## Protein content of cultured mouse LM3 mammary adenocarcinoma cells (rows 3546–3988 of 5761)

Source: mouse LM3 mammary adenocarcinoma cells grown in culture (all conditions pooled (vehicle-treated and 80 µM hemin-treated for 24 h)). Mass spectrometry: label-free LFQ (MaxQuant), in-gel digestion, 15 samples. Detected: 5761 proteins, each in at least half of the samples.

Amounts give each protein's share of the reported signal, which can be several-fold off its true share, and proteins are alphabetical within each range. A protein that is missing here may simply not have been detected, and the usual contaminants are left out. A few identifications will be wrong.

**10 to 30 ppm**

| gene name | protein name |
| --- | --- |
| Abcb8 | Mitochondrial potassium channel ATP-binding subunit |
| Abhd6 | Monoacylglycerol lipase ABHD6 |
| Abitram | Protein Abitram |
| Acot8 | Acyl-coenzyme A thioesterase 8 |
| Adam17 | Disintegrin and metalloproteinase domain-containing protein 17 |
| Alkbh5 | RNA demethylase ALKBH5 |
| Ankhd1 | Ankyrin repeat and KH domain containing 1 |
| Ap2s1 | AP-2 complex subunit sigma |
| Arhgef12 | Rho guanine nucleotide exchange factor 12 |
| Arhgef40 | Rho guanine nucleotide exchange factor 40 |
| Armh3 | Armadillo-like helical domain-containing protein 3 |
| Ascc1 | Activating signal cointegrator 1 complex subunit 1 |
| Atg16l1 | Autophagy-related protein 16-1 |
| Atm | Serine-protein kinase ATM |
| Atp11a | Phospholipid-transporting ATPase IH |
| Atpaf1 | ATP synthase mitochondrial F1 complex assembly factor 1 |
| Avl9 | Late secretory pathway protein AVL9 homolog |
| Babam1 | BRISC and BRCA1-A complex member 1 |
| Bcl2l1 | Bcl-2-like protein 1 |
| Bpnt2 | Golgi-resident adenosine 3',5'-bisphosphate 3'-phosphatase |
| Brcc3 | Lys-63-specific deubiquitinase BRCC36 |
| Bspry | B box and SPRY domain-containing protein |
| Camk2d | Calcium/calmodulin-dependent protein kinase type II subunit delta |
| Cand2 | Cullin-associated NEDD8-dissociated protein 2 |
| Capn5 | Calpain-5 |
| Ccdc7a | Coiled-coil domain-containing protein 7A |
| Ccnt1 | Cyclin-T1 |
| Ccs | Copper chaperone for superoxide dismutase |
| Cd151 | CD151 antigen |
| Cdc27 | Cell division cycle protein 27 homolog |
| Cdc42bpa | Serine/threonine-protein kinase MRCK alpha |
| Cdk13 | Cyclin-dependent kinase 13 |
| Cggbp1 | CGG triplet repeat-binding protein 1 |
| Champ1 | Chromosome alignment-maintaining phosphoprotein 1 |
| Chd1l | Chromodomain-helicase-DNA-binding protein 1-like |
| Ciao1 | Probable cytosolic iron-sulfur protein assembly protein CIAO1 |
| Cit | Citron Rho-interacting kinase |
| Clcn5 | H(+)/Cl(-) exchange transporter 5 |
| Cnp | 2',3'-cyclic-nucleotide 3'-phosphodiesterase |
| Cnpy3 | Protein canopy homolog 3 |
| Cog4 | Conserved oligomeric Golgi complex subunit 4 |
| Cox15 | Heme A synthase COX15 |
| Cpe | Carboxypeptidase E |
| Cwh43 | PGAP2-interacting protein |
| Czib | CXXC motif containing zinc binding protein |
| Dapk3 | Death-associated protein kinase 3 |
| Dbr1 | Lariat debranching enzyme |
| Dcaf7 | DDB1- and CUL4-associated factor 7 |
| Ddr2 | Discoidin domain-containing receptor 2 |
| Deptor | DEP domain-containing mTOR-interacting protein |
| Dhtkd1 | 2-oxoadipate dehydrogenase complex component E1 |
| Diaph2 | Protein diaphanous homolog 2 |
| Dnajc19 | Mitochondrial import inner membrane translocase subunit TIM14 |
| Dph2 | 2-(3-amino-3-carboxypropyl)histidine synthase subunit 2 |
| Dpysl5 | Dihydropyrimidinase-related protein 5 |
| Dusp12 | Dual specificity protein phosphatase 12 |
| Echdc3 | Enoyl-CoA hydratase domain-containing protein 3, mitochondrial |
| Efr3a | Protein EFR3 homolog A |
| Ehbp1 | EH domain-binding protein 1 |
| Elmo3 | Engulfment and cell motility protein 3 |
| Enpp5 | Ectonucleotide pyrophosphatase/phosphodiesterase family member 5 |
| Epb41l1 | Band 4.1-like protein 1 |
| Epn2 | Epsin-2 |
| Erbb2 | Receptor tyrosine-protein kinase erbB-2 |
| Erfe | Erythroferrone |
| Ergic2 | Endoplasmic reticulum-Golgi intermediate compartment protein 2 |
| Etv6 | Transcription factor ETV6 |
| Exosc9 | Exosome complex component RRP45 |
| Eya3 | Protein phosphatase EYA3 |
| Fahd1 | Oxaloacetate tautomerase FAHD1, mitochondrial |
| Fam3c | Protein FAM3C |
| Fam91a1 | Protein FAM91A1 |
| Farp1 | FERM, ARHGEF and pleckstrin domain-containing protein 1 |
| Fastkd5 | FAST kinase domain-containing protein 5, mitochondrial |
| Fbxo22 | F-box only protein 22 |
| Fdx1 | Adrenodoxin, mitochondrial |
| Fhip2a | FHF complex subunit HOOK interacting protein 2A |
| Fosl2 | Fos-related antigen 2 |
| Gabpa | GA-binding protein alpha chain |
| Galnt7 | N-acetylgalactosaminyltransferase 7 |
| Gdpd2 | Glycerophosphoinositol inositolphosphodiesterase GDPD2 |
| Gga3 | ADP-ribosylation factor-binding protein GGA3 |
| Git2 | GIT ArfGAP 2 |
| Gla | Alpha-galactosidase A |
| Gltp | Glycolipid transfer protein |
| Gmip | GEM-interacting protein |
| Gnb2/Gnb4 | Guanine nucleotide-binding protein G(I)/G(S)/G(T) subunit beta-2 |
| Gnl3l | Guanine nucleotide-binding protein-like 3-like protein |
| Golga5 | Golgin subfamily A member 5 |
| Golph3 | Golgi phosphoprotein 3 |
| Gosr1 | Golgi SNAP receptor complex member 1 |
| Gpatch8 | G patch domain-containing protein 8 |
| Gprc5a | Retinoic acid-induced protein 3 |
| Grb7 | Growth factor receptor-bound protein 7 |
| Gtf3c5 | General transcription factor 3C polypeptide 5 |
| Gtpbp3 | 5-taurinomethyluridine-[tRNA] synthase subunit GTPB3, mitochondrial |
| Hdac3 | Histone deacetylase 3 |
| Hemk2 | Methyltransferase HEMK2 |
| Hmga1 | High mobility group protein HMG-I/HMG-Y |
| Hmgn1 | Non-histone chromosomal protein HMG-14 |
| Hnrnph3 | Heterogeneous nuclear ribonucleoprotein H3 |
| Hspa13 | Heat shock 70 kDa protein 13 |
| Ilvbl | 2-hydroxyacyl-CoA lyase 2 |
| Irgq | Immunity-related GTPase family Q protein |
| Isoc2a | Isochorismatase domain-containing protein 2A |
| Kcmf1 | E3 ubiquitin-protein ligase KCMF1 |
| Kif13b | Kinesin-like protein |
| Klhl22 | Kelch-like protein 22 |
| Lcmt1 | Leucine carboxyl methyltransferase 1 |
| Lemd2 | LEM domain-containing protein 2 |
| Lims1 | LIM and senescent cell antigen-like-containing domain protein 1 |
| Lpcat3 | Lysophospholipid acyltransferase 5 |
| Lrrc8d | Volume-regulated anion channel subunit LRRC8D |
| Macrod1 | ADP-ribose glycohydrolase MACROD1 |
| Magi1 | Membrane-associated guanylate kinase, WW and PDZ domain-containing protein 1 |
| Magi3 | Membrane-associated guanylate kinase, WW and PDZ domain-containing protein 3 |
| Marcksl1 | MARCKS-related protein |
| Mbd2 | Methyl-CpG-binding domain protein 2 |
| Med14 | Mediator of RNA polymerase II transcription subunit 14 |
| Med24 | Mediator of RNA polymerase II transcription subunit 24 |
| Mmtag2 | Multiple myeloma tumor-associated protein 2 homolog |
| Mocos | Molybdenum cofactor sulfurase |
| Mon2 | Protein MON2 homolog |
| Mpdz | Multiple PDZ domain protein |
| Mrpl17 | Large ribosomal subunit protein bL17m |
| Mrpl20 | Large ribosomal subunit protein bL20m |
| Mrpl33 | Large ribosomal subunit protein bL33m |
| Mrpl51 | Large ribosomal subunit protein mL51 |
| Mrpl57 | Large ribosomal subunit protein mL63 |
| Mvb12a | Multivesicular body subunit 12A |
| Ncor1 | Nuclear receptor corepressor 1 |
| Ncs1 | Neuronal calcium sensor 1 |
| Ndufb9 | NADH dehydrogenase [ubiquinone] 1 beta subcomplex subunit 9 |
| Ndufv3 | NADH:ubiquinone oxidoreductase core subunit V3 |
| Nepro | Nucleolus and neural progenitor protein |
| Nme3 | Nucleoside diphosphate kinase 3 |
| Nosip | Nitric oxide synthase-interacting protein |
| Notch2 | Neurogenic locus notch homolog protein 2 |
| Nrp2 | Neuropilin-2 |
| Nsrp1 | Nuclear speckle splicing regulatory protein 1 |
| Opa3 | Optic atrophy 3 protein homolog |
| Osbpl2 | Oxysterol-binding protein-related protein 2 |
| Oxa1l | Mitochondrial inner membrane protein OXA1L |
| Pak1ip1 | p21-activated protein kinase-interacting protein 1 |
| Palm | Paralemmin-1 |
| Parl | Presenilin-associated rhomboid-like protein, mitochondrial |
| Parp3 | Protein mono-ADP-ribosyltransferase PARP3 |
| Pde6d | Retinal rod rhodopsin-sensitive cGMP 3',5'-cyclic phosphodiesterase subunit delta |
| Pik3r1 | Phosphatidylinositol 3-kinase regulatory subunit alpha |
| Pik3r4 | Phosphoinositide 3-kinase regulatory subunit 4 |
| Pip5k1a | Phosphatidylinositol 4-phosphate 5-kinase type-1 alpha |
| Pisd | Phosphatidylserine decarboxylase proenzyme, mitochondrial |
| Plac1 | Placenta-specific protein 1 |
| Pnpla6 | Patatin-like phospholipase domain-containing protein 6 |
| Poglut3 | Protein O-glucosyltransferase 3 |
| Polr3a | DNA-directed RNA polymerase |
| Polrmt | DNA-directed RNA polymerase, mitochondrial |
| Pou2f1 | POU domain, class 2, transcription factor 1 |
| Ppie | Peptidyl-prolyl cis-trans isomerase E |
| Ppil3 | Peptidyl-prolyl cis-trans isomerase-like 3 |
| Ppm1b | Protein phosphatase 1B |
| Ppp3r1 | Calcineurin subunit B type 1 |
| Ppp6r1 | Serine/threonine-protein phosphatase 6 regulatory subunit 1 |
| Prkag2 | 5'-AMP-activated protein kinase subunit gamma-2 |
| Prkci | Protein kinase C iota type |
| Ptpn1 | Tyrosine-protein phosphatase non-receptor type 1 |
| Q91Z58 | Uncharacterized protein C6orf132 homolog |
| Rab23 | Ras-related protein Rab-23 |
| Rab5b | Ras-related protein Rab-5B |
| Ranbp9 | Ran-binding protein 9 |
| Rap2b | Ras-related protein Rap-2b |
| Rassf1 | Ras association domain-containing protein 1 |
| Rbm26 | RNA-binding protein 26 |
| Rbm38/Rbm24 | RNA-binding protein 38 |
| Rbms2 | RNA-binding motif, single-stranded-interacting protein 2 |
| Reep4 | Receptor expression-enhancing protein 4 |
| Rex1bd | Required for excision 1-B domain-containing protein |
| Rp2 | Protein XRP2 |
| Rpap1 | RNA polymerase II-associated protein 1 |
| Rsrc2 | Arginine/serine-rich coiled-coil protein 2 |
| Scaf11 | SR-related CTD-associated factor 11 |
| Sde2 | Splicing regulator SDE2 |
| Sec24d | SEC24 homolog D, COPII coat complex component |
| Sfr1 | Swi5-dependent recombination DNA repair protein 1 homolog |
| Sh3bgrl2 | SH3 domain-binding glutamic acid-rich-like protein 2 |
| Sh3bp1 | SH3 domain-binding protein 1 |
| Sh3pxd2b | SH3 and PX domain-containing protein 2B |
| Slco2a1 | Solute carrier organic anion transporter family member 2A1 |
| Snx4 | Sorting nexin-4 |
| Stat1 | Signal transducer and activator of transcription 1 |
| Stfa1 | Stefin-1 |
| Stx16 | Syntaxin-16 |
| Stx17 | Syntaxin-17 |
| Stx18 | Syntaxin-18 |
| Stx6 | Syntaxin-6 |
| Stxbp5 | Syntaxin-binding protein 5 |
| Sugp1 | SURP and G-patch domain-containing protein 1 |
| Tfb1m | Dimethyladenosine transferase 1, mitochondrial |
| Tm9sf2 | Transmembrane 9 superfamily member 2 |
| Tmem14c | Transmembrane protein 14C |
| Tmem176b | Transmembrane protein 176B |
| Tmlhe | Trimethyllysine dioxygenase, mitochondrial |
| Tmprss4 | Transmembrane protease serine 4 |
| Tox4 | TOX high mobility group box family member 4 |
| Trim27 | Zinc finger protein RFP |
| Trim32 | E3 ubiquitin-protein ligase TRIM32 |
| Trub1 | Pseudouridylate synthase TRUB1 |
| Ttc27 | Tetratricopeptide repeat protein 27 |
| Tubb2b | Tubulin beta-2B chain |
| Tut1 | Speckle targeted PIP5K1A-regulated poly(A) polymerase |
| Ube2f | NEDD8-conjugating enzyme UBE2F |
| Ube2j1 | Ubiquitin-conjugating enzyme E2 J1 |
| Uqcc2 | Ubiquinol-cytochrome c reductase complex assembly factor 2 |
| Usp34 | Ubiquitin carboxyl-terminal hydrolase 34 |
| Usp36 | Ubiquitin carboxyl-terminal hydrolase 36 |
| Vma21 | Vacuolar ATPase assembly integral membrane protein Vma21 |
| Vmp1 | Vacuole membrane protein 1 |
| Vps37b | Vacuolar protein sorting-associated protein 37B |
| Vti1b | Vesicle transport through interaction with t-SNAREs homolog 1B |
| Wasf1 | Actin-binding protein WASF1 |
| Wdr4 | tRNA (guanine-N(7)-)-methyltransferase non-catalytic subunit WDR4 |
| Wdr48 | WD repeat-containing protein 48 |
| Wdr54 | WD repeat-containing protein 54 |
| Wdr73 | Integrator complex assembly factor WDR73 |
| Wfs1 | Wolframin |
| Yif1b | Protein YIF1B |
| Zc2hc1a | Zinc finger C2HC domain-containing protein 1A |
| Zwilch | Protein zwilch homolog |
| Zwint | Outer kinetochore KNL1 complex subunit ZWINT |

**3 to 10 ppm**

| gene | name |
| --- | --- |
| Abhd10 | Palmitoyl-protein thioesterase ABHD10, mitochondrial |
| Abraxas2 | BRISC complex subunit Abraxas 2 |
| Acbd6 | Acyl-CoA-binding domain-containing protein 6 |
| Aftph | Aftiphilin |
| Aga | N(4)-(beta-N-acetylglucosaminyl)-L-asparaginase |
| Agpat3 | 1-acyl-sn-glycerol-3-phosphate acyltransferase gamma |
| Alkbh3 | Alpha-ketoglutarate-dependent dioxygenase alkB homolog 3 |
| Arfip2 | Arfaptin-2 |
| Arhgdib | Rho GDP-dissociation inhibitor 2 |
| Atg5 | Autophagy protein 5 |
| Atpaf2 | ATP synthase mitochondrial F1 complex assembly factor 2 |
| Bacc1 | BPTF-associated chromatin complex component 1 |
| Bcl10 | B-cell lymphoma/leukemia 10 |
| Brap | BRCA1-associated protein |
| Brd3 | Bromodomain-containing protein 3 |
| Bud23 | 18S rRNA (guanine-N(7))-methyltransferase |
| Casp6 | Caspase-6 |
| Ccdc9 | Coiled-coil domain-containing protein 9 |
| Ccn1 | CCN family member 1 |
| Ccnb1 | G2/mitotic-specific cyclin-B1 |
| Ccnh | Cyclin-H |
| Cd2bp2 | CD2 antigen cytoplasmic tail-binding protein 2 |
| Cdc123 | Translation initiation factor eIF2 assembly protein |
| Cdc37l1 | Hsp90 co-chaperone Cdc37-like 1 |
| Cdk12 | Cyclin-dependent kinase 12 |
| Cfap298 | Cilia- and flagella-associated protein 298 |
| Chaf1b | Chromatin assembly factor 1 subunit B |
| Coa7 | Cytochrome c oxidase assembly factor 7 |
| Cog2 | Conserved oligomeric Golgi complex subunit 2 |
| Cog6 | Conserved oligomeric Golgi complex subunit 6 |
| Commd7 | COMM domain-containing protein 7 |
| Coq7 | NADPH-dependent 3-demethoxyubiquinone 3-hydroxylase, mitochondrial |
| Creld1 | Protein disulfide isomerase Creld1 |
| Csf1r | Macrophage colony-stimulating factor 1 receptor |
| Ctdspl2 | CTD small phosphatase-like protein 2 |
| D2hgdh | D-2-hydroxyglutarate dehydrogenase, mitochondrial |
| Dctd | Deoxycytidylate deaminase |
| Ddx55 | ATP-dependent RNA helicase DDX55 |
| Dennd10 | DENN domain-containing protein 10 |
| Dhps | Deoxyhypusine synthase |
| Dhx8 | ATP-dependent RNA helicase DHX8 |
| Dmap1 | DNA methyltransferase 1-associated protein 1 |
| Dock6 | Dedicator of cytokinesis protein 6 |
| Dpcd | Protein DPCD |
| Dsc2 | Desmocollin-2 |
| Ehmt2 | Histone-lysine N-methyltransferase EHMT2 |
| Eif4enif1 | Eukaryotic translation initiation factor 4E transporter |
| Elovl1 | Very long chain fatty acid elongase 1 |
| Elp2 | Elongator complex protein 2 |
| Epn3 | Epsin-3 |
| Eras | GTPase ERas |
| Exog | Nuclease EXOG, mitochondrial |
| Fam32a | Protein FAM32A |
| Fastkd2 | FAST kinase domain-containing protein 2, mitochondrial |
| Filip1l | Filamin A-interacting protein 1-like |
| Fmc1 | Protein FMC1 homolog |
| Foxp1 | Forkhead box protein P1 |
| Foxred1 | FAD-dependent oxidoreductase domain-containing protein 1 |
| Frk | Tyrosine-protein kinase FRK |
| Fto | Alpha-ketoglutarate-dependent dioxygenase FTO |
| Gatd1 | Glutamine amidotransferase-like class 1 domain-containing protein 1 |
| Gemin2 | Gem-associated protein 2 |
| Gga2 | ADP-ribosylation factor-binding protein GGA2 |
| Glul | Glutamine synthetase |
| Gmpr2 | GMP reductase 2 |
| Golim4 | Golgi integral membrane protein 4 |
| Gpat3 | Glycerol-3-phosphate acyltransferase 3 |
| Gpx4 | Phospholipid hydroperoxide glutathione peroxidase GPX4 |
| Grk2 | Beta-adrenergic receptor kinase 1 |
| Grn | Progranulin |
| Gtf2h4 | General transcription factor IIH subunit 4 |
| Haus6 | HAUS augmin-like complex, subunit 6 |
| Hdhd5 | Haloacid dehalogenase-like hydrolase domain-containing 5 |
| Heatr5a | HEAT repeat-containing protein 5A |
| Hectd3 | E3 ubiquitin-protein ligase HECTD3 |
| Herc2 | E3 ubiquitin-protein ligase HERC2 |
| Hexim1 | Protein HEXIM1 |
| Hscb | Iron-sulfur cluster co-chaperone protein HscB |
| Hsdl2 | Hydroxysteroid dehydrogenase-like protein 2 |
| Htatsf1 | 17S U2 SnRNP complex component HTATSF1 |
| Inpp4a | Type I inositol 3,4-bisphosphate 4-phosphatase |
| Ints6 | Integrator complex subunit 6 |
| Ints9 | Integrator complex subunit 9 |
| Ipo13 | Importin-13 |
| Iqce | IQ domain-containing protein E |
| Irs1 | Insulin receptor substrate 1 |
| Isg20 | Interferon-stimulated gene 20 kDa protein |
| Khnyn | Protein KHNYN |
| Kntc1 | Kinetochore-associated protein 1 |
| Kras | GTPase KRas |
| L3hypdh | Trans-L-3-hydroxyproline dehydratase |
| Lamc2 | Laminin subunit gamma-2 |
| Lamtor2 | Ragulator complex protein LAMTOR2 |
| Lclat1 | Lysocardiolipin acyltransferase 1 |
| Ldlr | Low-density lipoprotein receptor |
| Lemd3 | Inner nuclear membrane protein Man1 |
| Lhpp | Phospholysine phosphohistidine inorganic pyrophosphate phosphatase |
| Llph | Protein LLP homolog |
| Lpgat1 | Acyl-CoA:lysophosphatidylglycerol acyltransferase 1 |
| Lum | Lumican |
| Lyplal1 | Lysophospholipase-like protein 1 |
| Mafk | Transcription factor MafK |
| Maged1 | Melanoma-associated antigen D1 |
| Man2c1 | Alpha-mannosidase 2C1 |
| Map3k2 | Mitogen-activated protein kinase kinase kinase 2 |
| Marchf5 | E3 ubiquitin-protein ligase MARCHF5 |
| Mcc | Mutated in colorectal cancers |
| Mdc1 | Mediator of DNA damage checkpoint protein 1 |
| Med13 | Mediator of RNA polymerase II transcription subunit 13 |
| Med20 | Mediator of RNA polymerase II transcription subunit 20 |
| Mex3a | Mex3 RNA binding family member A |
| Mlf2 | Myeloid leukemia factor 2 |
| Mnat1 | CDK-activating kinase assembly factor MAT1 |
| Morc2a | ATPase MORC2A |
| Morc3 | MORC family CW-type zinc finger protein 3 |
| Mrps14 | Small ribosomal subunit protein uS14m |
| Msln | Mesothelin |
| Mthfs | 5-formyltetrahydrofolate cyclo-ligase |
| Naa40 | N-alpha-acetyltransferase 40 |
| Nagk | N-acetyl-D-glucosamine kinase |
| Ncbp3 | Nuclear cap-binding protein subunit 3 |
| Nck2 | Cytoplasmic protein NCK2 |
| Ndrg3 | Protein NDRG3 |
| Nhsl3 | NHS-like protein 3 |
| Nit1 | Deaminated glutathione amidase |
| Nqo2 | Ribosyldihydronicotinamide dehydrogenase [quinone] |
| Nr2f2/Nr2f1 | COUP transcription factor 2 |
| Nrf1 | Nuclear respiratory factor 1 |
| Nubpl | Iron-sulfur cluster transfer protein NUBPL |
| Numb | Protein numb homolog |
| Ociad2 | OCIA domain-containing protein 2 |
| Ormdl3 | ORM1-like protein 3 |
| Osbpl1a | Oxysterol-binding protein-related protein 1 |
| Otud7b | OTU domain-containing protein 7B |
| Paat | ATPase PAAT |
| Pdcd2 | Programmed cell death protein 2 |
| Pdzd8 | PDZ domain-containing protein 8 |
| Pfn2 | Profilin-2 |
| Pign | GPI ethanolamine phosphate transferase 1 |
| Pip4k2b | Phosphatidylinositol 5-phosphate 4-kinase type-2 beta |
| Ppp1r9b | Neurabin-2 |
| Ppp3cb | Serine/threonine-protein phosphatase 2B catalytic subunit beta isoform |
| Ppp4r3b | Serine/threonine-protein phosphatase 4 regulatory subunit 3B |
| Prc1 | Protein regulator of cytokinesis 1 |
| Prkab1 | 5'-AMP-activated protein kinase subunit beta-1 |
| Prorsd1 | Prolyl-tRNA synthetase associated domain-containing protein 1 |
| Prrc2b | Protein PRRC2B |
| Ptcd1 | Pentatricopeptide repeat-containing protein 1, mitochondrial |
| Ptpn6 | Tyrosine-protein phosphatase non-receptor type 6 |
| Rabl3 | Rab-like protein 3 |
| Ralgapb | Ral GTPase-activating protein subunit beta |
| Rasa3 | Ras GTPase-activating protein 3 |
| Rassf6 | Ras association domain-containing protein 6 |
| Rbm33 | RNA-binding protein 33 |
| Rcc1l | RCC1-like G exchanging factor-like protein |
| Ripk1 | Receptor-interacting serine/threonine-protein kinase 1 |
| Rnf214 | RING finger protein 214 |
| Rpp14 | Ribonuclease P protein subunit p14 |
| Rps6ka4 | Ribosomal protein S6 kinase alpha-4 |
| Rsf1 | Remodeling and spacing factor 1 |
| Samd4b | Protein Smaug homolog 2 |
| Sap130 | Histone deacetylase complex subunit SAP130 |
| Sap30bp | SAP30-binding protein |
| Scaf4 | SR-related and CTD-associated factor 4 |
| Scamp2 | Secretory carrier-associated membrane protein 2 |
| Sec61g | Protein transport protein Sec61 subunit gamma |
| Serpina3g | Serine protease inhibitor A3G |
| Setd1a | Histone-lysine N-methyltransferase SETD1A |
| Sipa1l3 | Signal-induced proliferation-associated 1-like protein 3 |
| Sirt5 | NAD-dependent protein deacylase sirtuin-5, mitochondrial |
| Slc25a17 | Peroxisomal membrane protein PMP34 |
| Slc27a4 | Long-chain fatty acid transport protein 4 |
| Slc29a1 | Equilibrative nucleoside transporter 1 |
| Slu7 | Pre-mRNA-splicing factor SLU7 |
| Smad1 | Mothers against decapentaplegic homolog 1 |
| Smg1 | Serine/threonine-protein kinase SMG1 |
| Smg9 | Nonsense-mediated mRNA decay factor SMG9 |
| Smtn | Smoothelin |
| Snap23 | Synaptosomal-associated protein 23 |
| Sqle | Squalene monooxygenase |
| Sra1 | Steroid receptor RNA activator 1 |
| Stambp | STAM-binding protein |
| Stau2 | Double-stranded RNA-binding protein Staufen homolog 2 |
| Stx4 | Syntaxin-4 |
| Suco | SUN domain-containing ossification factor |
| Supt7l | STAGA complex 65 subunit gamma |
| Synj2bp | Synaptojanin-2-binding protein |
| Tab1 | TGF-beta-activated kinase 1 and MAP3K7-binding protein 1 |
| Taf9 | Transcription initiation factor TFIID subunit 9 |
| Tcp11l1 | T-complex protein 11-like protein 1 |
| Tex264 | Testis-expressed protein 264 homolog |
| Tfap2a | Transcription factor AP-2-alpha |
| Thoc3 | THO complex subunit 3 |
| Timm10 | Mitochondrial import inner membrane translocase subunit Tim10 |
| Tmem132a | Transmembrane protein 132A |
| Tpx2 | Targeting protein for Xklp2 |
| Trappc12 | Trafficking protein particle complex subunit 12 |
| Trappc4 | Trafficking protein particle complex subunit 4 |
| Tsc22d2 | TSC22 domain family protein 2 |
| Ttc9 | Tetratricopeptide repeat protein 9A |
| Ttf2 | Transcription termination factor 2 |
| Tubgcp6 | Gamma-tubulin complex component 6 |
| Ube2b | Ubiquitin-conjugating enzyme E2 B |
| Ube2c | Ubiquitin-conjugating enzyme E2 C |
| Ubr2 | E3 ubiquitin-protein ligase UBR2 |
| Upf3b | UPF3 regulator of nonsense transcripts homolog B (yeast) |
| Uqcc1 | Ubiquinol-cytochrome c reductase complex assembly factor 1 |
| Use1 | Vesicle transport protein USE1 |
| Usp8 | Ubiquitin carboxyl-terminal hydrolase 8 |
| Utp23 | rRNA-processing protein UTP23 homolog |
| Vangl1 | Vang-like protein 1 |
| Vav3 | Guanine nucleotide exchange factor VAV3 |
| Wdr37 | WD repeat-containing protein 37 |
| Znf148 | Zinc finger protein 148 |